## SPINT2 – Serine peptidase inhibitor, Kunitz type 2 in Sus scrofa [A0A287BHH9]

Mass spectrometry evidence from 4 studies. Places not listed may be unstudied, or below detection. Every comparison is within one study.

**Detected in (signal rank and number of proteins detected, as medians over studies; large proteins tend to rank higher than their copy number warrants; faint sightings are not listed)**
anterior pituitary cells	#2200 of 6400 (1 study)
cecum	#1800 of 3500 (1 study)
pancreatic ductal organoids	#2900 of 8300 (1 study)
pancreas	#4300 of 6900 (1 study)